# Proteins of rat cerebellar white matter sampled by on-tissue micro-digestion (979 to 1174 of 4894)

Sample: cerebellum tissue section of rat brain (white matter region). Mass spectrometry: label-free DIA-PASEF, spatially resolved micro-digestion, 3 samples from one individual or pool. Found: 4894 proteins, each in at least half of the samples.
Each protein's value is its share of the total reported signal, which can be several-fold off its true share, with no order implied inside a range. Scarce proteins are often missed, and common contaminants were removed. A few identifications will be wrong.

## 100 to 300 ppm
Gene,Name
6430548M08Rikl,SBF1/SBF2 domain-containing protein
Ablim2,Actin-binding LIM protein 2
Acot13,Acyl-coenzyme A thioesterase 13
Acss1,Acetyl-coenzyme A synthetase
Actn4,Alpha-actinin-4
Actr1a,Alpha-centractin
Adk,Adenosine kinase
Adsl,Adenylosuccinate lyase
Adss,
Agpat5,Agpat5 protein
Akap12,A-kinase anchor protein 12
Akr1b7,Aldo-keto reductase family 1 member B7
Aldh4a1,"Delta-1-pyrroline-5-carboxylate dehydrogenase, mitochondrial"
Anxa7,Annexin
Ap1m1,AP-1 complex subunit mu-1
Ap3b2,AP-3 complex subunit beta
Asrgl1,Isoaspartyl peptidase/L-asparaginase
Atp8a1,
Blmh,Bleomycin hydrolase
Cacna2d2,Voltage-dependent calcium channel subunit alpha-2/delta-2
Capg,Macrophage-capping protein
Caprin1,Caprin-1
Caskin1,Caskin-1
Cdk18,Cyclin-dependent kinase 18
Cnpy2,Canopy 2 homolog (Zebrafish)
Comt,Catechol O-methyltransferase
Copa,Coatomer subunit alpha
Cops2,COP9 signalosome complex subunit 2
Cops3,COP9 signalosome complex subunit 3
Cops7a,COP9 signalosome subunit 7A
Coro1a,Coronin-1A
Cpt2,"Carnitine O-palmitoyltransferase 2, mitochondrial"
Cyb5a,Cytochrome b5
Cyb5r1,NADH-cytochrome b5 reductase 1
Cyfip1,Cytoplasmic FMR1-interacting protein
Cyth2,Cytohesin-2
Dclk2,Serine/threonine-protein kinase DCLK2
Dctn4,Dynactin subunit 4
Dhx9,ATP-dependent RNA helicase A
Dip2b,Disco-interacting protein 2 homolog B
Dlg4,Disks large homolog 4
Dpp6,A-type potassium channel modulatory protein DPP6
Dtd1,D-aminoacyl-tRNA deacylase
Eif3c,Eukaryotic translation initiation factor 3 subunit C
Eif3h,Eukaryotic translation initiation factor 3 subunit H
Eif4b,Eukaryotic translation initiation factor 4B
Eif4g1,Eukaryotic translation initiation factor 4 gamma 1
Eif6,Eukaryotic translation initiation factor 6
Elob,Elongin-B
Eloc,Elongin-C
Elp5,Elongator complex protein 5
Epm2aip1,RCG25289
Eps15l1,Epidermal growth factor receptor substrate 15-like 1
Erlin2,Erlin-2
Exoc8,Exocyst complex component 8
Fam98b,
Fxr1,RNA-binding protein FXR1
Gmps,GMP synthase [glutamine-hydrolyzing]
Gna11,Guanine nucleotide-binding protein subunit alpha-11
Gnaz,Guanine nucleotide-binding protein G(z) subunit alpha
Gng2,Guanine nucleotide-binding protein subunit gamma
Gpr37l1,G-protein coupled receptor 37-like 1
Grhpr,Glyoxylate reductase/hydroxypyruvate reductase
Grpel1,"GrpE protein homolog 1, mitochondrial"
Gsk3b,Glycogen synthase kinase-3 beta
Gstz1,Maleylacetoacetate isomerase
Gys1,"Glycogen [starch] synthase, muscle"
H2az1,Histone H2A.Z
Hdac11,Histone deacetylase 11
Hmgcs2,"Hydroxymethylglutaryl-CoA synthase, mitochondrial"
Iars2,"Isoleucine--tRNA ligase, mitochondrial"
Itpka,Inositol-trisphosphate 3-kinase A
Kyat3,Kynurenine--oxoglutarate transaminase 3
Lamp2,Lysosome-associated membrane glycoprotein 2
Lap3,Cytosol aminopeptidase
Lmnb1,Lamin-B1
Lnpk,Endoplasmic reticulum junction formation protein lunapark
Lyrm4,RCG44066
Map1lc3b,Microtubule-associated protein 1 light chain 3 beta
Map1s,Microtubule-associated protein 1S
Map7d2,MAP7 domain-containing protein 2
Mmut,"Methylmalonyl-CoA mutase, mitochondrial"
Mpp2,MAGUK p55 subfamily member 2
Mpst,3-mercaptopyruvate sulfurtransferase
Mt-nd5,NADH-ubiquinone oxidoreductase chain 5
Mtx2,Metaxin-2
Mvk,Mevalonate kinase
Myo1e,Unconventional myosin-Ie
Nap1l1,Nucleosome assembly protein 1-like 1
Ndufs6,"NADH dehydrogenase [ubiquinone] iron-sulfur protein 6, mitochondrial"
Nit2,Omega-amidase NIT2
Nmral1,NmrA-like family domain-containing protein 1
Nmt1,Glycylpeptide N-tetradecanoyltransferase 1
Npm1,Nucleophosmin
Oat,"Ornithine aminotransferase, mitochondrial"
Ogdhl,"2-oxoglutarate dehydrogenase-like, mitochondrial"
Opa1,"Dynamin-like GTPase OPA1, mitochondrial"
Pcsk1n,ProSAAS
Pde5a,"cGMP-specific 3',5'-cyclic phosphodiesterase"
Pdk3,Protein-serine/threonine kinase
Pfdn2,Prefoldin subunit 2
Phf24,Gai-interacting protein
Pi4ka,Phosphatidylinositol 4-kinase alpha
Pip5k1c,Phosphatidylinositol 4-phosphate 5-kinase type-1 gamma
Pkp4,
Pmpcb,Mitochondrial-processing peptidase subunit beta
Ppm1b,Protein phosphatase 1B
Prkaa1,5'-AMP-activated protein kinase catalytic subunit alpha-1
Prkar2a,cAMP-dependent protein kinase type II-alpha regulatory subunit
Psma1,Proteasome subunit alpha type-1
Psma4,Proteasome subunit alpha type-4
Psma5,Proteasome subunit alpha type-5
Psmb6,Proteasome subunit beta type-6
Psmc2,26S proteasome regulatory subunit 7
Psmc4,26S proteasome regulatory subunit 6B
Psmd1,26S proteasome non-ATPase regulatory subunit 1
Psmd13,26S proteasome non-ATPase regulatory subunit 13
Psmd5,26S proteasome non-ATPase regulatory subunit 5
Ptpra,Receptor-type tyrosine-protein phosphatase alpha
Rab1b,Ras-related protein Rab-1B
Rabggtb,Geranylgeranyl transferase type-2 subunit beta
Rad23b,UV excision repair protein RAD23 homolog B
Rap1gap,Rap1 GTPase-activating protein
Rap1gap2,RAP1 GTPase activating protein 2
Rbm14,RNA-binding protein 14
Rcc1,Regulator of chromosome condensation 1
Rgs7,Regulator of G-protein signaling 7
Rnf14,E3 ubiquitin-protein ligase RNF14
Rpl19,Large ribosomal subunit protein eL19
Rpn2,Dolichyl-diphosphooligosaccharide--protein glycosyltransferase subunit 2
Rps10,Small ribosomal subunit protein eS10
Rsu1,Ras suppressor protein 1
Rtn3,Reticulon-3
Ruvbl1,RuvB-like 1
Sacm1l,Phosphatidylinositol-3-phosphatase SAC1
Sbf1,SET binding factor 1
Serbp1,SERPINE1 mRNA-binding protein 1
Serpina3k,Serine protease inhibitor A3K
Serpina3l,Serine protease inhibitor A3L
Sh3bgrl3,SH3 domain-binding glutamic acid-rich-like protein 3
Sik3,Serine/threonine-protein kinase SIK3
Slc17a7,Vesicular glutamate transporter 1
Slc32a1,Vesicular inhibitory amino acid transporter
Slc38a3,Sodium-coupled neutral amino acid transporter 3
Spr,Sepiapterin reductase
Sptb,Spectrin beta chain
Suclg2,"Succinate--CoA ligase [GDP-forming] subunit beta, mitochondrial"
Syngr3,Synaptogyrin
Tcea1,Transcription elongation factor A protein 1
Tcp11l1,T-complex 11 like 1
Tecr,Very-long-chain enoyl-CoA reductase
Thop1,Thimet oligopeptidase
Timm8a,Mitochondrial import inner membrane translocase subunit Tim8 A
Tln2,
Tmod2,Tropomodulin-2
Tmx4,Thioredoxin-related transmembrane protein 4
Ttn,Titin
Uba5,Ubiquitin-like modifier-activating enzyme 5
Ubfd1,Ubiquitin domain-containing protein UBFD1
Vma21,"Similar to 2610030H06Rik protein (Predicted), isoform CRA_b"
Wdr7,WD repeat-containing protein 7

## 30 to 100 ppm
Gene,Description
Acat2,"Acetyl-CoA acetyltransferase, cytosolic"
Ap3s1,AP complex subunit sigma
Arap1,"Arf-GAP with Rho-GAP domain, ANK repeat and PH domain-containing protein 1"
Ascc3,Activating signal cointegrator 1 complex subunit 3
Camk4,Calcium/calmodulin-dependent protein kinase type IV
Chchd6,MICOS complex subunit Mic25
Ckap5,Cytoskeleton-associated protein 5
Elavl1,ELAV-like protein 1
Hint3,Adenosine 5'-monophosphoramidase HINT3
Hpca,Neuron-specific calcium-binding protein hippocalcin
Hspa12b,Heat shock protein family A (Hsp70) member 12B
Kif21a,Kinesin family member 21A
Mark1,Serine/threonine-protein kinase MARK1
Mpp3,MAGUK p55 subfamily member 3
Ndufa1,
Nedd4l,E3 ubiquitin-protein ligase NEDD4-like
Pcyox1,Prenylcysteine oxidase 1
Pdcd10,Programmed cell death protein 10
Pip4k2a,Phosphatidylinositol 5-phosphate 4-kinase type-2 alpha
Ppid,Peptidyl-prolyl cis-trans isomerase D
Rap1a,Ras-related protein Rap-1A
Rpl3,Large ribosomal subunit protein uL3
Rps23,Small ribosomal subunit protein uS12
Scamp5,Secretory carrier-associated membrane protein 5
Sdsl,Serine dehydratase-like
Smim20,Small integral membrane protein 20
Srsf1,Serine/arginine-rich splicing factor 1
Strn4,
Sugt1,Protein SGT1 homolog
Tomm34,Mitochondrial import receptor subunit TOM34
Tpp2,Tripeptidyl-peptidase 2
Trappc3,Trafficking protein particle complex subunit 3
Ube2k,Ubiquitin-conjugating enzyme E2 K
Vcl,Vinculin
Wasf1,Actin-binding protein WASF1